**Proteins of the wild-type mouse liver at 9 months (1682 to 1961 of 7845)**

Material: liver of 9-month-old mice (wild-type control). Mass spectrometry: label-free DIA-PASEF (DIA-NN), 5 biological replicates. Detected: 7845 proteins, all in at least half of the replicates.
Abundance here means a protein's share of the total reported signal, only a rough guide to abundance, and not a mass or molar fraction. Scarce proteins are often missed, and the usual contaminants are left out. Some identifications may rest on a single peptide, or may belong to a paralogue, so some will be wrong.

Small ribosomal subunit protein mS29 (Dap3): 69 ppm; Procollagen galactosyltransferase 1 (Colgalt1): 69 ppm; cAMP-regulated phosphoprotein 19 (Arpp19): 69 ppm; Nuclear pore complex protein Nup155 (Nup155): 69 ppm; Malignant T-cell-amplified sequence 1 (Mcts1): 69 ppm; cAMP-dependent protein kinase catalytic subunit beta (Prkacb): 69 ppm; RuvB-like 2 (Ruvbl2): 69 ppm; Guanine nucleotide-binding protein G(s) subunit alpha isoforms XLas (Gnas): 69 ppm; Mitochondrial pyruvate carrier 1 (Mpc1): 68 ppm; Mannose-binding protein C (Mbl2): 68 ppm; Myosin-11 (Myh11): 68 ppm; Frataxin, mitochondrial (Fxn): 68 ppm; Ribosome-releasing factor 2, mitochondrial (Gfm2): 68 ppm; Ryanodine receptor 2 (Ryr2): 68 ppm; Serine/threonine-protein phosphatase 5 (Ppp5c): 68 ppm; Dehydrogenase/reductase SDR family member 11 (Dhrs11): 68 ppm.
Protein CDV3 (Cdv3): 68 ppm; Heterogeneous nuclear ribonucleoprotein U-like protein 1 (Hnrnpul1): 68 ppm; PAT complex subunit CCDC47 (Ccdc47): 67 ppm; Globin domain-containing protein (Q8BPF4): 67 ppm; Importin-7 (Ipo7): 67 ppm; Mitochondrial-processing peptidase subunit beta (Pmpcb): 67 ppm; Glycylpeptide N-tetradecanoyltransferase 1 (Nmt1): 67 ppm; NLR family member X1 (Nlrx1): 67 ppm; High mobility group protein B2 (Hmgb2): 67 ppm; 26S proteasome non-ATPase regulatory subunit 4 (Psmd4): 67 ppm; Signal recognition particle subunit SRP54 (Srp54): 67 ppm; Xaa-Pro aminopeptidase 1 (Xpnpep1): 67 ppm; Chitinase-like protein 3 (Chil3): 67 ppm; CDK5 regulatory subunit-associated protein 3 (Cdk5rap3): 67 ppm; Peroxisomal acyl-coenzyme A oxidase 3 (Acox3): 67 ppm; Beta-2-microglobulin (B2m): 67 ppm.
Obscurin (Obscn): 66 ppm; Probable ATP-dependent RNA helicase DDX46 (Ddx46): 66 ppm; Sideroflexin-2 (Sfxn2): 66 ppm; Phosphatidylinositol 4-kinase alpha (Pi4ka): 66 ppm; Ras-related protein Rab-1A (Rab1a): 66 ppm; Endoplasmic reticulum metallopeptidase 1 (Ermp1): 66 ppm; Sorting nexin-3 (Snx3): 66 ppm; Carboxypeptidase Q (Cpq): 66 ppm; Nucleolar protein 58 (Nop58): 66 ppm; U2 small nuclear ribonucleoprotein A' (Snrpa1): 66 ppm; Signal transducer and activator of transcription 3 (Stat3): 66 ppm; Small ribosomal subunit protein uS5m (Mrps5): 66 ppm; Transmembrane protein 214 (Tmem214): 66 ppm; Mitochondrial Rho GTPase 1 (Rhot1): 66 ppm; Ubiquitin carboxyl-terminal hydrolase 10 (Usp10): 66 ppm; Ataxin-2-like protein (Atxn2l): 65 ppm.
Murinoglobulin-2 (Mug2): 65 ppm; Glycerate kinase (Glyctk): 65 ppm; Phosphorylase b kinase regulatory subunit alpha, liver isoform (Phka2): 65 ppm; ATP synthase F(1) complex subunit delta, mitochondrial (Atp5f1d): 65 ppm; Eukaryotic initiation factor 4A-III (Eif4a3): 65 ppm; Mitochondrial antiviral-signaling protein (Mavs): 65 ppm; Glutathione S-transferase Mu 5 (Gstm5): 65 ppm; Coactosin-like protein (Cotl1): 65 ppm; Barrier-to-autointegration factor (Banf1): 65 ppm; Motile sperm domain-containing protein 2 (Mospd2): 65 ppm; SPRY domain-containing protein 4 (Spryd4): 65 ppm; Small ribosomal subunit protein mS39 (Ptcd3): 65 ppm; Vacuolar protein-sorting-associated protein 25 (Vps25): 64 ppm; Inter-alpha-trypsin inhibitor heavy chain H1 (Itih1): 64 ppm; Alpha-parvin (Parva): 64 ppm; Neurolysin, mitochondrial (Nln): 64 ppm.
Small ribosomal subunit protein mS22 (Mrps22): 64 ppm; Pyridoxal-dependent decarboxylase domain-containing protein 1 (Pdxdc1): 64 ppm; Mitofusin-1 (Mfn1): 64 ppm; Golgin subfamily A member 4 (Golga4): 64 ppm; Protein Wiz (Wiz): 64 ppm; Tubulointerstitial nephritis antigen-like (Tinagl1): 64 ppm; Xaa-Pro dipeptidase (Pepd): 64 ppm; Peroxisomal biogenesis factor 19 (Pex19): 64 ppm; Calpastatin (Cast): 64 ppm; Integrin alpha-3 (Itga3): 64 ppm; AP-3 complex subunit delta-1 (Ap3d1): 64 ppm; Tubulin--tyrosine ligase-like protein 12 (Ttll12): 64 ppm; Coiled-coil domain-containing protein 124 (Ccdc124): 64 ppm; SEC23-interacting protein (Sec23ip): 64 ppm; Heme oxygenase 2 (Hmox2): 64 ppm; Ubiquitin-conjugating enzyme E2 D3 (Ube2d3): 64 ppm.
5'-AMP-activated protein kinase subunit beta-1 (Prkab1): 64 ppm; Putative phospholipase B-like 2 (Plbd2): 64 ppm; Isocitrate dehydrogenase [NAD] subunit gamma 1, mitochondrial (Idh3g): 64 ppm; Small ribosomal subunit protein eS26 (Rps26): 64 ppm; Ran-specific GTPase-activating protein (Ranbp1): 63 ppm; N-acetylglutamate synthase, mitochondrial (Nags): 63 ppm; Nucleoporin 205 (Nup205): 63 ppm; Prostaglandin E synthase 2 (Ptges2): 63 ppm; Ubiquitin carboxyl-terminal hydrolase isozyme L5 (Uchl5): 63 ppm; Serine/threonine-protein kinase mTOR (Mtor): 63 ppm; Serine/threonine-protein kinase TAO3 (Taok3): 63 ppm; Cyclin-dependent kinase 5 (Cdk5): 63 ppm; UMP-CMP kinase 2, mitochondrial (Cmpk2): 63 ppm; Heterogeneous nuclear ribonucleoprotein L-like (Hnrnpll): 63 ppm; Protein AMBP (Ambp): 63 ppm; C-type lectin domain family 4 member F (Clec4f): 63 ppm.
Ubiquitin carboxyl-terminal hydrolase 7 (Usp7): 63 ppm; Peptidyl-prolyl cis-trans isomerase FKBP8 (Fkbp8): 63 ppm; Torsin-1A-interacting protein 1 (Tor1aip1): 63 ppm; Carbonic anhydrase 5A, mitochondrial (Ca5a): 63 ppm; Beta-enolase (Eno3): 63 ppm; Dipeptidyl peptidase 2 (Dpp7): 63 ppm; Protein MIX23 (Mix23): 63 ppm; Poly [ADP-ribose] polymerase 1 (Parp1): 63 ppm; H/ACA ribonucleoprotein complex subunit DKC1 (Dkc1): 63 ppm; Interleukin enhancer-binding factor 3 (Ilf3): 63 ppm; Scavenger receptor class B member 1 (Scarb1): 63 ppm; Mitochondrial inner membrane m-AAA protease component paraplegin (Spg7): 63 ppm; Nicotinamide N-methyltransferase (Nnmt): 62 ppm; Centromere protein V (Cenpv): 62 ppm; Protein transport protein Sec23B (Sec23b): 62 ppm; Sorting nexin-9 (Snx9): 62 ppm.
Molybdenum cofactor sulfurase (Mocos): 62 ppm; Protein HTATIP2 (Htatip2): 62 ppm; Myosin-14 (Myh14): 62 ppm; Integrin alpha-5 (Itga5): 62 ppm; Transmembrane emp24 domain-containing protein 5 (Tmed5): 62 ppm; CD2-associated protein (Cd2ap): 62 ppm; Twinfilin-1 (Twf1): 62 ppm; Cullin-5 (Cul5): 62 ppm; Protein lin-7 homolog C (Lin7c): 62 ppm; Septin-2 (Septin2): 62 ppm; 26S proteasome non-ATPase regulatory subunit 14 (Psmd14): 62 ppm; Biglycan (Bgn): 62 ppm; Calmin (Clmn): 62 ppm; Cap-specific mRNA (nucleoside-2'-O-)-methyltransferase 1 (Cmtr1): 62 ppm; Large ribosomal subunit protein uL13m (Mrpl13): 62 ppm; 3'-5' exoribonuclease HELZ2 (Helz2): 61 ppm.
Isochorismatase domain-containing protein 2A (Isoc2a): 61 ppm; Tyrosine-protein kinase CSK (Csk): 61 ppm; UDP-N-acetylhexosamine pyrophosphorylase-like protein 1 (Uap1l1): 61 ppm; Myosin-10 (Myh10): 61 ppm; SRA stem-loop-interacting RNA-binding protein, mitochondrial (Slirp): 61 ppm; Ubiquitin-like-conjugating enzyme ATG3 (Atg3): 61 ppm; ATP synthase F(0) complex subunit k, mitochondrial (Atp5mk): 61 ppm; Proteasome activator complex subunit 4 (Psme4): 61 ppm; Dual specificity mitogen-activated protein kinase kinase 2 (Map2k2): 61 ppm; Nuclear pore complex protein Nup98-Nup96 (Nup98): 61 ppm; Tapasin (Tapbp): 61 ppm; Alpha-globin mRNA (Q61649): 61 ppm; Methylmalonyl-CoA epimerase, mitochondrial (Mcee): 61 ppm; Dolichol-phosphate mannosyltransferase subunit 1 (Dpm1): 61 ppm; Glutamine--fructose-6-phosphate aminotransferase [isomerizing] 1 (Gfpt1): 61 ppm; Cofilin-2 (Cfl2): 60 ppm.
FAST kinase domain-containing protein 4 (Tbrg4): 60 ppm; Selenium-binding protein 2 (Selenbp2): 60 ppm; Lysophosphatidylserine lipase ABHD12 (Abhd12): 60 ppm; U1 small nuclear ribonucleoprotein 70 kDa (Snrnp70): 60 ppm; 14-3-3 protein eta (Ywhah): 60 ppm; Pre-mRNA-processing factor 19 (Prpf19): 60 ppm; Putative RNA-binding protein Luc7-like 2 (Luc7l2): 60 ppm; ATP-dependent RNA helicase SUPV3L1, mitochondrial (Supv3l1): 60 ppm; Protein SON (Son): 60 ppm; Histone H1.5 (H1-5): 60 ppm; Creatine kinase B-type (Ckb): 60 ppm; Epidermal growth factor receptor substrate 15 (Eps15): 60 ppm; Quinone oxidoreductase-like protein 2 (Cryzl2): 60 ppm; Crk-like protein (Crkl): 60 ppm; NEDD8-conjugating enzyme Ubc12 (Ube2m): 60 ppm; Alpha-mannosidase 2C1 (Man2c1): 60 ppm.
Dual specificity protein phosphatase 3 (Dusp3): 60 ppm; Cardiomyopathy-associated protein 5 (Cmya5): 59 ppm; COP9 signalosome complex subunit 5 (Cops5): 59 ppm; Dysferlin (Dysf): 59 ppm; Galectin-3-binding protein (Lgals3bp): 59 ppm; U2 snRNP-associated SURP motif-containing protein (U2surp): 59 ppm; Hemoglobin subunit beta-2 (Hbb-b2): 59 ppm; Small ribosomal subunit protein mS23 (Mrps23): 59 ppm; THO complex subunit 4 (Alyref): 59 ppm; Rho guanine nucleotide exchange factor 12 (Arhgef12): 59 ppm; Eukaryotic translation elongation factor 1 epsilon-1 (Eef1e1): 59 ppm; Cleavage and polyadenylation specificity factor subunit 5 (Nudt21): 59 ppm; Choline-phosphate cytidylyltransferase A (Pcyt1a): 59 ppm; Leukocyte surface antigen CD47 (Cd47): 59 ppm; Synaptojanin-2-binding protein (Synj2bp): 59 ppm; Ubiquitin-protein ligase E3A (Ube3a): 59 ppm.
Striatin-3 (Strn3): 59 ppm; Inositol 1,4,5-trisphosphate-gated calcium channel ITPR1 (Itpr1): 59 ppm; LRP chaperone MESD (Mesd): 59 ppm; Peroxisomal membrane protein 2 (Pxmp2): 58 ppm; Intersectin-1 (Itsn1): 58 ppm; Ubiquitin-conjugating enzyme E2 K (Ube2k): 58 ppm; Dehydrogenase/reductase SDR family member 7B (Dhrs7b): 58 ppm; Tether containing UBX domain for GLUT4 (Aspscr1): 58 ppm; Casein kinase II subunit alpha (Csnk2a1): 58 ppm; Adapter molecule crk (Crk): 58 ppm; Unconventional myosin-Ie (Myo1e): 58 ppm; CXXC motif containing zinc binding protein (Czib): 58 ppm; NADH dehydrogenase [ubiquinone] 1 alpha subcomplex subunit 11 (Ndufa11): 58 ppm; Lipopolysaccharide-responsive and beige-like anchor protein (Lrba): 58 ppm; Acyl-protein thioesterase 2 (Lypla2): 58 ppm; Bax inhibitor 1 (Tmbim6): 58 ppm.
Serine/threonine-protein phosphatase 2A 56 kDa regulatory subunit alpha isoform (Ppp2r5a): 58 ppm; Serine/threonine-protein kinase PAK 2 (Pak2): 58 ppm; Mitochondrial disaggregase (Clpb): 58 ppm; Phospholemman (Fxyd1): 58 ppm; Palladin (Palld): 58 ppm; Eukaryotic translation initiation factor 2A (Eif2a): 58 ppm; CCA tRNA nucleotidyltransferase 1, mitochondrial (Trnt1): 58 ppm; Tyrosine--tRNA ligase, mitochondrial (Yars2): 58 ppm; Arylsulfatase B (Arsb): 58 ppm; Alpha-1-antitrypsin 1-5 (Serpina1e): 58 ppm; Ran GTPase-activating protein 1 (Rangap1): 58 ppm; Superkiller complex protein 8 (Skic8): 58 ppm; Porphobilinogen deaminase (Hmbs): 58 ppm; Xin actin-binding repeat-containing protein 2 (Xirp2): 58 ppm; Eukaryotic translation initiation factor 3 subunit M (Eif3m): 57 ppm; SUMO-conjugating enzyme UBC9 (Ube2i): 57 ppm.
Interferon-induced very large GTPase 1 (Gvin1): 57 ppm; Glutathione S-transferase Mu 4 (Gstm4): 57 ppm; Mitochondrial intermediate peptidase (Mipep): 57 ppm; Caspase-6 (Casp6): 57 ppm; Syntaxin-binding protein 3 (Stxbp3): 57 ppm; Gag protein (gag): 57 ppm; Vacuolar protein-sorting-associated protein 36 (Vps36): 57 ppm; Serpin B6 (Serpinb6): 57 ppm; Complement component C8 gamma chain (C8g): 57 ppm; Queuosine 5'-phosphate N-glycosylase/hydrolase (QNG1): 57 ppm; Mannose-1-phosphate guanylyltransferase regulatory subunit alpha (Gmppa): 57 ppm; Protein phosphatase 1 regulatory subunit 12A (Ppp1r12a): 57 ppm; S-adenosylhomocysteine hydrolase-like protein 1 (Ahcyl1): 57 ppm; Ufm1-specific protease 2 (Ufsp2): 57 ppm; Protein unc-45 homolog B (Unc45b): 57 ppm; Kinectin (Ktn1): 56 ppm.
U1 small nuclear ribonucleoprotein A (Snrpa): 56 ppm; RNA-binding protein with multiple splicing (Rbpms): 56 ppm; NIF3-like protein 1 (Nif3l1): 56 ppm; Zinc finger CCCH-type antiviral protein 1 (Zc3hav1): 56 ppm; Heat shock 70 kDa protein 4L (Hspa4l): 56 ppm; Adenylosuccinate synthetase isozyme 1 (Adss1): 56 ppm; Ataxin-2 (Atxn2): 56 ppm; Structural maintenance of chromosomes protein 3 (Smc3): 56 ppm; Protein PRRC1 (Prrc1): 56 ppm; 7-dehydrocholesterol reductase (Dhcr7): 56 ppm; Ribosome maturation protein SBDS (Sbds): 56 ppm; Protein flightless-1 homolog (Flii): 56 ppm; Laminin subunit gamma-1 (Lamc1): 56 ppm; Dystroglycan 1 (Dag1): 56 ppm; ATP-dependent zinc metalloprotease YME1L1 (Yme1l1): 56 ppm; Stomatin-like protein 2, mitochondrial (Stoml2): 56 ppm.
Retinoid-inducible serine carboxypeptidase (Scpep1): 56 ppm; Molybdenum cofactor biosynthesis protein 1 (Mocs1): 56 ppm; Caveolae-associated protein 2 (Cavin2): 56 ppm; PB1 domain-containing protein (Tfg): 56 ppm; Complex I intermediate-associated protein 30, mitochondrial (Ndufaf1): 55 ppm; Heat shock protein beta-1 (Hspb1): 55 ppm; SWI/SNF complex subunit SMARCC2 (Smarcc2): 55 ppm; E3 ubiquitin/ISG15 ligase TRIM25 (Trim25): 55 ppm; MYG1 exonuclease (Myg1): 55 ppm; Elongator complex protein 5 (Elp5): 55 ppm; Ubiquitin-like protein ISG15 (Isg15): 55 ppm; Glutathione S-transferase 3, mitochondrial (Mgst3): 55 ppm; NADH-ubiquinone oxidoreductase chain 3 (mt-Nd3): 55 ppm; Ectonucleotide pyrophosphatase/phosphodiesterase family member 1 (Enpp1): 55 ppm; Phosphopentomutase (Pgm2): 55 ppm; Calcium load-activated calcium channel (Tmco1): 55 ppm.
H/ACA ribonucleoprotein complex subunit 1 (Gar1): 55 ppm; NAD(P)H oxidoreductase RTN4IP1, mitochondrial (Rtn4ip1): 55 ppm; Signal recognition particle receptor subunit beta (Srprb): 55 ppm; Eukaryotic translation initiation factor 3 subunit J-A (Eif3j1/Eif3j2): 55 ppm; Pinin (Pnn): 55 ppm; Septin-11 (Septin11): 55 ppm; Myeloid-derived growth factor (Mydgf): 55 ppm; RNA-binding protein 25 (Rbm25): 55 ppm; Transmembrane 9 superfamily member 3 (Tm9sf3): 55 ppm; CDGSH iron-sulfur domain-containing protein 2 (Cisd2): 55 ppm; Cysteine and histidine-rich domain-containing protein 1 (Chordc1): 55 ppm; Sarcalumenin (Srl): 55 ppm; Spliceosome associated factor 3, U4/U6 recycling protein (Sart3): 55 ppm; DAZ-associated protein 1 (Dazap1): 55 ppm; 2-oxoglutarate dehydrogenase-like, mitochondrial (Ogdhl): 55 ppm; Adenylosuccinate lyase (Adsl): 54 ppm.
Polypyrimidine tract-binding protein 3 (Ptbp3): 54 ppm; UDP-glucuronosyltransferase (Ugt2b35): 54 ppm; Alanyl-tRNA editing protein Aarsd1 (Aarsd1): 54 ppm; 3-oxoacyl-[acyl-carrier-protein] synthase, mitochondrial (Oxsm): 54 ppm; Lysophospholipase-like protein 1 (Lyplal1): 54 ppm; Sorting nexin-1 (Snx1): 54 ppm; Elongin-C (Eloc): 54 ppm; Solute carrier family 22 member 27 (Slc22a27): 54 ppm.